Title: DNAI2, Dynein axonemal intermediate chain 2 in Homo sapiens

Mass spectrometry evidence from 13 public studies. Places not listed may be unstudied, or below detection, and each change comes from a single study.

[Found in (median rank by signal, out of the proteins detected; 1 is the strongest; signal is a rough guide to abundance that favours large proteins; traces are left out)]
sperm	#790 of 3300 (8 studies, middle half 730 to 1100)
nasal epithelium ALI culture (Homo sapiens with Severe acute respiratory syndrome coronavirus 2)	#1100 of 4300 (1 study)
nasal epithelium ALI culture	#1100 of 4300 (1 study)
bronchoalveolar lavage fluid	#1800 of 4600 (1 study)
small airway	#1800 of 2600 (1 study)

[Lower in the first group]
invasive carcinoma vs FOXJ1-negative epithelium [laser-microdissected epithelial cells from human fallopian tube lesions and high-grade serous carcinoma]: quantified only in FOXJ1 negative (n=6)

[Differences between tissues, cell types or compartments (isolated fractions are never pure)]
FOXJ1-positive vs FOXJ1-negative epithelium [laser-microdissected epithelial cells from human fallopian tube lesions and high-grade serous carcinoma]: 3.6-fold higher (n=25)

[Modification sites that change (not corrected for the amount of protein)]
Y5 phosphorylation (Q9GZS0): USP7 inhibitor (2 h) vs untreated [human retinal pigment epithelial cells]: 1.8-fold lower (n=3)
Y5 phosphorylation (Q9GZS0): USP7 inhibitor (4 h) vs untreated [human retinal pigment epithelial cells]: 2-fold lower (n=2)
Y5 phosphorylation (Q9GZS0): okadaic acid vs untreated [human retinal pigment epithelial cells]: 2.5-fold lower (n=3)